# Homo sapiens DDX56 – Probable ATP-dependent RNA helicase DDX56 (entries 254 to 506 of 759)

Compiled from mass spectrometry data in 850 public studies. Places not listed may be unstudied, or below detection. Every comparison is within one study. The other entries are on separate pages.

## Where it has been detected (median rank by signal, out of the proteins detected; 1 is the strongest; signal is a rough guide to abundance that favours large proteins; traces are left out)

* SK-HEP-1 cells — no. 1700 of 3600 (1 study)
* THP-1 cells — no. 2000 of 5100 (15 studies, middle half 1700 to 2300)
* glioma stem cells — no. 2400 of 7000 (3 studies, 1200 to 2400)
* iPSC-derived endothelial cells — no. 2300 of 6700 (1 study)
* AsPC-1 cells — no. 2100 of 5300 (2 studies, 1500 to 2700)
* NIH:OVCAR-3 cells — no. 2000 of 4900 (1 study)
* OV81.2 cells — no. 2400 of 7200 (1 study)
* intrahepatic cholangiocarcinoma cell lines — no. 1500 of 2700 (1 study)
* PC-3 cells — no. 2400 of 6900 (7 studies, 1800 to 3600)
* brain endothelial cells — no. 2700 of 8500 (1 study)
* hESC-derived organoids — no. 2500 of 7200 (1 study)
* Burkitt lymphoma tumor — no. 2000 of 4900 (1 study)
* N/TERT keratinocytes — no. 2000 of 4700 (1 study)
* 143B cells — no. 2000 of 4500 (1 study)
* renal proximal tubular epithelial cells (Homo sapiens with BK polyomavirus) — no. 2500 of 7500 (1 study)
* KM12C cells — no. 2400 of 6800 (1 study)
* KM12SM cells — no. 2400 of 6700 (1 study)
* MFM223 and MDA-MB-231 cells — no. 2400 of 6900 (1 study)
* HepAD38 cells — no. 1900 of 4400 (1 study)
* hTERT RPE-1 cells — no. 2500 of 7100 (3 studies, 2400 to 2900)
* umbilical vein endothelial cells — no. 2300 of 5900 (2 studies, 1800 to 2700)
* PC-3 and PC-3M cells — no. 1500 of 2600 (1 study)
* WM239A cells — no. 2500 of 7200 (1 study)
* LNCaP cells — no. 2300 of 6000 (7 studies, 1400 to 2700)
* renal proximal tubular epithelial cells — no. 2500 of 7500 (1 study)
* breast — no. 2200 of 5900 (1 study)
* A549 cells (Homo sapiens with Severe acute respiratory syndrome coronavirus 2) — no. 1900 of 4100 (4 studies, 1600 to 3100)
* dermal microvascular endothelial cells — no. 2400 of 6700 (2 studies, 1700 to 3100)
* AC16 cells (Homo sapiens with Severe acute respiratory syndrome coronavirus 2) — no. 1900 of 4400 (1 study)
* 22Rv1 cells — no. 2100 of 5200 (7 studies, 660 to 3100)
* Panc 10.05 cells — no. 2200 of 5500 (1 study)
* iPSC-derived neurons — no. 2600 of 7500 (4 studies, 1500 to 4200)
* LPS141 cells — no. 2400 of 6600 (1 study)
* A-498 cells — no. 2200 of 5300 (2 studies, 1800 to 2500)
* AGS cells — no. 2200 of 5300 (3 studies, 2100 to 2700)
* HMC3 cells — no. 2700 of 8100 (2 studies, 2600 to 2800)
* ARPE-19 cells — no. 2400 of 6600 (2 studies, 2100 to 2800)
* HFFF-TERT fibroblasts (Homo sapiens with Vaccinia virus) — no. 2500 of 6900 (2 studies, 2300 to 2700)
* MOLM-13 cells — no. 2300 of 5800 (3 studies, 1600 to 2500)
* TT cells — no. 2700 of 8100 (1 study)
* osteoblasts — no. 2600 of 7100 (1 study)
* HK-2 cells (Homo sapiens with Severe acute respiratory syndrome coronavirus 2) — no. 2000 of 4300 (1 study)
* C-28/I2 cells — no. 1900 of 3800 (1 study)
* tumor — no. 2400 of 6200 (1 study)
* ovarian clear cell carcinoma cells — no. 2400 of 6100 (1 study)
* iPS cells — no. 1900 of 3800 (4 studies, 1800 to 2400)
* Kasumi-1 cells — no. 2100 of 4500 (3 studies, 1700 to 2800)
* HFFF-TERT fibroblasts — no. 2600 of 6900 (2 studies, 2300 to 2800)
* Caco-2 cells — no. 2200 of 5200 (5 studies, 1400 to 3400)
* CaOV3 cells — no. 2200 of 5000 (1 study)
* NALM-6 cells — no. 2800 of 8100 (1 study)
* HBLAK cells — no. 1500 of 2400 (1 study)
* HBEC3-KT cells — no. 2100 of 4600 (1 study)
* OCI-AML3 cells — no. 2100 of 4300 (3 studies, 2000 to 2300)
* THP-1 macrophages (Homo sapiens with Vaccinia virus) — no. 2700 of 7200 (1 study)
* MNT-1 cells — no. 2400 of 5800 (2 studies, 1000 to 3800)
* EBC-1 cells — no. 2600 of 7100 (1 study)
* BT-549 cells — no. 2700 of 7200 (2 studies, 2500 to 2900)
* WPMY-1 cells — no. 1800 of 3100 (1 study)
* ACHN cells — no. 1900 of 3400 (1 study)
* SeAx cells — no. 1900 of 3500 (1 study)
* aortic endothelial cells — no. 3000 of 8600 (1 study)
* low-grade serous ovarian carcinoma cell lines — no. 2400 of 5500 (1 study)
* leukemic stem/progenitor cells — no. 2800 of 7800 (1 study)
* foreskin fibroblasts — no. 2700 of 7200 (1 study)
* MDA-MB-231-LM2 cells — no. 2400 of 5600 (1 study)
* PL45 cells — no. 1600 of 2500 (1 study)
* EGI-1 cells — no. 2500 of 5800 (1 study)
* HUVEC — no. 2800 of 7500 (4 studies, 2500 to 3400)
* Ewing sarcoma xenograft tumors (Homo sapiens with Mus musculus) — no. 2400 of 5600 (1 study)
* skeletal muscle fibers — no. 1800 of 3200 (1 study)
* SK-N-SH cells — no. 1900 of 3300 (1 study)
* ChiPS4 cells — no. 2000 of 3900 (1 study)
* SK-N-SH cells (Homo sapiens with West Nile virus) — no. 1900 of 3200 (1 study)
* H1975 cells — no. 1800 of 3000 (1 study)
* HFF-1 cells (Homo sapiens with Human betaherpesvirus 5) — no. 2300 of 5100 (1 study)
* MOLT-4 cells — no. 2600 of 6100 (1 study)
* iPSC-derived cardiomyocyte differentiation culture — no. 2200 of 4400 (1 study)
* urothelial tumoroids — no. 2000 of 3800 (1 study)
* NT2-D1 cells — no. 2300 of 4800 (1 study)
* brain microvascular endothelial cells — no. 2300 of 4900 (5 studies, 2000 to 2700)
* RH36 cells — no. 2200 of 4300 (1 study)
* H1792 cells — no. 1800 of 2900 (1 study)
* JSQ-3 cells — no. 1900 of 3300 (1 study)
* HSMM-C3 cells — no. 2100 of 4100 (1 study)
* COR-L24 cells — no. 3100 of 8500 (1 study)
* HK-2 cells — no. 2300 of 4600 (2 studies, 1600 to 2900)
* HPDE cells — no. 1700 of 2500 (1 study)
* HFF-1 cells — no. 2800 of 7200 (2 studies, 2400 to 3300)
* Caki-1 cells — no. 1900 of 3400 (1 study)
* A549 cells (Homo sapiens with Influenza B virus) — no. 2400 of 5300 (1 study)
* kidney endothelial cells — no. 3100 of 8500 (1 study)
* MV4-11 cells — no. 2600 of 6000 (5 studies, 2000 to 2900)
* HEL cells — no. 2500 of 5500 (1 study)
* SW480 and SW620 cells — no. 2000 of 3700 (1 study)
* PNT1A cells — no. 2400 of 5300 (1 study)
* KMS-34 cells — no. 2300 of 4700 (1 study)
* CHME3 cells — no. 2100 of 3800 (1 study)
* A1847 cells — no. 2200 of 4400 (1 study)
* AC16 cells — no. 2700 of 6500 (2 studies, 2300 to 3200)
* NBL-S cells — no. 2100 of 3900 (1 study)
* IMR-90 cells — no. 2900 of 7500 (1 study)
* cancer-associated fibroblasts — no. 2800 of 6700 (2 studies, 2600 to 3000)
* endothelial cells — no. 2200 of 4300 (1 study)
* brainstem organoids — no. 1900 of 3000 (1 study)
* acute myeloid leukemia cells — no. 2200 of 4300 (1 study)
* epithelial cells — no. 1800 of 2900 (1 study)
* NB1 cells — no. 3100 of 8300 (2 studies, 3100 to 3200)
* lung endothelial cells — no. 3200 of 8500 (1 study)
* THP-1 macrophages — no. 2600 of 5500 (5 studies, 1700 to 3800)
* OVSAHO cells — no. 2400 of 5000 (1 study)
* SQ20B cells — no. 2000 of 3200 (1 study)
* mobilized peripheral blood CD34+ cells — no. 3200 of 8300 (1 study)
* U251 cells — no. 2800 of 6600 (2 studies, 2400 to 3300)
* HPAF-II cells — no. 2400 of 4900 (1 study)
* lymphoma cell lines — no. 3300 of 9100 (1 study)
* OKF6/TERT1 cells — no. 2200 of 4100 (1 study)
* Caki-2 cells — no. 2000 of 3300 (1 study)
* AML blasts — no. 2700 of 5800 (2 studies, 2500 to 2800)
* Huh7 xenograft tumor (Homo sapiens with Mus musculus) — no. 2300 of 4400 (1 study)
* HCCLM3 cells — no. 2700 of 5800 (1 study)
* pericytes — no. 2900 of 6500 (1 study)
* SCC61 cells — no. 2000 of 3300 (1 study)
* granulosa cells — no. 2600 of 5200 (2 studies, 2200 to 2900)
* colon organoids — no. 3100 of 7500 (1 study)
* OCI cells — no. 1800 of 2600 (1 study)
* SK-N-SH cells (Homo sapiens with Severe acute respiratory syndrome coronavirus 2) — no. 2400 of 4600 (1 study)
* astrocytes (Homo sapiens with Human immunodeficiency virus 1 with Severe acute respiratory syndrome coronavirus 2) — no. 2700 of 5600 (1 study)
* metastatic pancreatic ductal adenocarcinoma tumor — no. 3000 of 7000 (1 study)
* QH cells — no. 2100 of 3500 (1 study)
* iPSC-derived cardioids — no. 2400 of 4600 (1 study)
* transplanted colon organoids — no. 2500 of 4700 (1 study)
* iPSC-derived astrocytes — no. 3000 of 6800 (4 studies, 2300 to 3200)
* Capan-2 cells — no. 2500 of 4900 (1 study)
* iPSC-derived midbrain progenitor cells — no. 2900 of 6700 (1 study)
* OVCAR-8 cells — no. 2900 of 6600 (1 study)
* Ramos cells — no. 2400 of 4500 (5 studies, 1600 to 4600)
* BT-474 cells — no. 2800 of 6100 (3 studies, 1900 to 2900)
* 1BR3-hTERT cells — no. 3100 of 7400 (1 study)
* HGEK-16 gingival keratinocytes — no. 2000 of 3100 (1 study)
* SiHa cells (Homo sapiens with Human papillomavirus type 16) — no. 2300 of 3900 (1 study)
* SK-N-SH cells (Homo sapiens with Japanese encephalitis virus) — no. 2100 of 3200 (1 study)
* astrocytes — no. 2500 of 4800 (2 studies, 2400 to 2600)
* DAOY cells — no. 2800 of 5900 (2 studies, 2400 to 3200)
* peripheral blood AML blasts — no. 2700 of 5500 (1 study)
* induced neurons — no. 3200 of 7600 (3 studies, 3200 to 4000)
* cardiac endothelial cells — no. 3400 of 8400 (1 study)
* peripheral blood leukemia cells — no. 2800 of 5600 (3 studies, 2600 to 3000)
* mesenchymal stem cells — no. 3100 of 6900 (2 studies, 3000 to 3200)
* THP-1 cells (Homo sapiens with Semliki Forest virus) — no. 2600 of 4900 (1 study)
* HGEK-16 gingival keratinocytes (Homo sapiens with Aggregatibacter aphrophilus with Aggregatibacter actinomycetemcomitans) — no. 2200 of 3300 (1 study)
* valve interstitial cells — no. 3300 of 7600 (1 study)
* liver endothelial cells — no. 3500 of 8400 (1 study)
* endothelial colony forming cells — no. 3400 of 8300 (1 study)
* MOLT-16 cells — no. 2200 of 3400 (1 study)
* liver — no. 3000 of 6200 (2 studies, 2900 to 3100)
* AML cells — no. 3000 of 6300 (2 studies, 2800 to 3300)
* breast tumor — no. 2600 of 4600 (3 studies, 2300 to 2900)
* HEK293T cells (Homo sapiens with Severe acute respiratory syndrome coronavirus 2) — no. 2800 of 5200 (1 study)
* astrocytes (Homo sapiens with Severe acute respiratory syndrome coronavirus 2) — no. 2900 of 5600 (1 study)
* blood outgrowth endothelial cells — no. 3500 of 8300 (1 study)
* HEK293A cells — no. 2600 of 4400 (1 study)
* CD4+CCR6+ T cells — no. 2700 of 5000 (1 study)
* MRC-5 cells (Homo sapiens with Simian adenovirus Y25 with Severe acute respiratory syndrome coronavirus 2) — no. 3000 of 5900 (1 study)
* SEM cells — no. 3500 of 8100 (1 study)
* kidney tubular epithelial cells — no. 3700 of 9200 (1 study)
* CCRF-CEM cells — no. 2300 of 3600 (1 study)
* HLE-B3 cells — no. 2600 of 4600 (1 study)
* pancreatic neuroendocrine neoplasm — no. 3300 of 7000 (1 study)
* brain — no. 3100 of 6300 (1 study)
* H226 cells — no. 2200 of 3100 (1 study)
* KM12L4a cells — no. 2900 of 5600 (1 study)
* P12-ICHIKAWA cells — no. 2300 of 3300 (1 study)
* dermal fibroblasts — no. 3100 of 6200 (4 studies, 2600 to 3400)
* ECRF24 cells — no. 2300 of 3300 (1 study)
* CD34+ bone marrow cells — no. 2500 of 4100 (1 study)
* pericytes (Homo sapiens with Human immunodeficiency virus 1 with Severe acute respiratory syndrome coronavirus 2) — no. 3200 of 6500 (1 study)
* HPB-ALL cells — no. 2300 of 3200 (1 study)
* PEER cells — no. 2300 of 3400 (1 study)
* NCI-H292 cells — no. 3100 of 6000 (1 study)
* iPSC-derived astrocytes (Homo sapiens with JC polyomavirus) — no. 3500 of 7600 (1 study)
* Merkel cell carcinoma xenograft tumor (Homo sapiens with Mus musculus) — no. 4200 of 11000 (1 study)
* luminal progenitor cells — no. 3100 of 5800 (1 study)
* pericytes (Homo sapiens with Severe acute respiratory syndrome coronavirus 2) — no. 3300 of 6500 (1 study)
* melanoma — no. 3500 of 7400 (2 studies)
* cultured adipocytes — no. 3100 of 6000 (1 study)
* skin — no. 2800 of 4700 (1 study)
* patient-derived tumoroids — no. 3300 of 6600 (1 study)
* primary hepatocytes — no. 3000 of 5400 (2 studies, 2800 to 3200)
* MUTZ-3 cells — no. 2600 of 4200 (1 study)
* patient-derived glioblastoma cells — no. 2600 of 4100 (1 study)
* ovarian tumor — no. 3500 of 7300 (3 studies, 2800 to 5700)
* Hs 578T cells — no. 3100 of 5600 (2 studies, 2600 to 3600)
* skin fibroblasts — no. 2900 of 5000 (4 studies, 2500 to 3700)
* Ishikawa cells — no. 3400 of 6800 (1 study)
* urothelial tumor cells — no. 2600 of 3700 (1 study)
* lentoid bodies — no. 3900 of 8700 (1 study)
* ovarian carcinoma — no. 2800 of 4400 (1 study)
* colorectal adenoma — no. 3100 of 5200 (2 studies)
* soleus muscle — no. 3300 of 5800 (1 study)
* limbal epithelial stem cells — no. 2800 of 4100 (1 study)
* kidney tubules — no. 3100 of 5000 (1 study)
* hepatocytes — no. 3200 of 5200 (1 study)
* lung — no. 4300 of 9800 (2 studies, 3300 to 5400)
* hepatic stellate cells — no. 3500 of 6400 (1 study)
* prostate cancer organoids — no. 3700 of 7100 (1 study)
* iPSC-derived microglia — no. 3600 of 6700 (2 studies, 3300 to 4000)
* liver metastasis — no. 3700 of 7000 (1 study)
* CD34+ hematopoietic stem/progenitor cells — no. 3700 of 7000 (1 study)
* neurons — no. 3400 of 5800 (1 study)
* medulloblastoma — no. 4000 of 8200 (1 study)
* RPE1 cells — no. 3000 of 4600 (3 studies, 730 to 3300)
* medulloblastoma tumor — no. 4100 of 8300 (1 study)
* KURAMOCHI cells — no. 3200 of 5100 (1 study)
* SK-OV-3 cells — no. 3100 of 4900 (1 study)
* double-positive cells — no. 3400 of 5800 (1 study)
* MRC-5 cells — no. 3500 of 5900 (1 study)
* pancreas — no. 3600 of 6200 (1 study)
* OECM-1 cells — no. 3700 of 6700 (1 study)
* organotypic epidermis — no. 3800 of 6700 (1 study)
* skin organoid epidermis — no. 3900 of 7100 (1 study)
* liver sinusoidal endothelial cells — no. 3900 of 6800 (1 study)
* GSC456 glioblastoma stem cells — no. 3900 of 7000 (1 study)
* jejunal enteroids — no. 3900 of 6700 (1 study)
* skin tumor — no. 3800 of 6500 (1 study)
* gingival fibroblasts (Homo sapiens with Human alphaherpesvirus 1) — no. 3500 of 5200 (1 study)
* kidney — no. 3900 of 6400 (1 study)
* synovial membrane — no. 4000 of 7000 (1 study)
* iPSC-derived dopaminergic neurons — no. 4600 of 8800 (1 study)
* mesangial cells — no. 4000 of 6800 (1 study)
* adrenal gland — no. 4100 of 6900 (2 studies)
* exocrine pancreas — no. 4000 of 6700 (1 study)
* cerebral organoids — no. 3900 of 6100 (4 studies, 2300 to 4700)
* induced hepatocytes — no. 3800 of 5900 (1 study)
* placenta barrier model — no. 4200 of 7000 (1 study)
* intestinal epithelial cell monolayers — no. 3800 of 5500 (1 study)
* pleura — no. 3800 of 5500 (1 study)
* bronchial epithelial cells — no. 3800 of 5500 (1 study)
* bronchial epithelial cells (Homo sapiens with Severe acute respiratory syndrome-related coronavirus) — no. 3800 of 5400 (1 study)
* iPSC-derived neural cells — no. 4700 of 8300 (1 study)
* microglia — no. 4400 of 7200 (1 study)
* peripheral blood mononuclear cells — no. 4000 of 5900 (3 studies, 2400 to 4300)
* colorectal tumor — no. 4700 of 8000 (2 studies, 3800 to 5600)
* pancreatic islets — no. 4000 of 5800 (2 studies, 3200 to 4800)
* liver spheroids — no. 4100 of 5900 (1 study)
* SaOS-2 cells — no. 4600 of 7000 (1 study)
* iPSC-derived neuronal cells — no. 4900 of 7600 (1 study)
* retinal pigment epithelium — no. 4800 of 7100 (1 study)
* head and neck squamous cell carcinoma tumor — no. 5900 of 9200 (1 study)

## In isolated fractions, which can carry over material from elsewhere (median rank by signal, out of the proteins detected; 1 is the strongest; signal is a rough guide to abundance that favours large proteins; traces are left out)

* H1299 cells, nuclear inclusions — no. 370 of 3300 (1 study)
* HEK293 cells, Sarkosyl-soluble fraction — no. 380 of 3300 (1 study)
* HEK293 cells, chromatin — no. 450 of 4500 (1 study)
* HEK293T cells, microsomes — no. 540 of 6400 (1 study)